PE O-18:3_18:2

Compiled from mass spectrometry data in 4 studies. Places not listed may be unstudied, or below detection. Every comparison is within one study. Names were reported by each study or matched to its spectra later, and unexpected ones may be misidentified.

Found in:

- heart (Mus musculus) — 1 study
- bone marrow myeloid cells (Mus musculus) — 1 study
- optic tectum (Xenopus laevis) — 1 study

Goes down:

- lauric acid-rich diet vs normal chow, both with vehicle — plasma of female mice with experimental autoimmune encephalomyelitis — 24x (n=9)